C4B63_297g10 RRM domain-containing protein, Trypanosoma cruzi

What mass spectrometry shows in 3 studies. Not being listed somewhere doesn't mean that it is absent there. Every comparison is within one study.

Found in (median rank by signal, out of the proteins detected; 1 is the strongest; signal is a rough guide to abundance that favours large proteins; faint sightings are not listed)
- trypomastigotes: no. 950 of 2300 (1 study)

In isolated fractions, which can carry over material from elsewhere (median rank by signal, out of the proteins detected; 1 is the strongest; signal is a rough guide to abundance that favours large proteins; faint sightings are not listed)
- cultured cells, soluble fraction: no. 440 of 2000 (1 study)

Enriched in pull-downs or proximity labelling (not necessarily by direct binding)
- immunoprecipitates from Trypanosoma cruzi Dm28c epimastigote lysates | anti-eIF4E4 IP vs control IgG IP, nutritional stress | 2.2× (n=2)
- tag pull-downs from Trypanosoma cruzi Dm28c epimastigotes expressing GFP-tagged proteins | eIF4E3-GFP pull-down vs GFP alone, nutritional stress | 6.1× (n=3)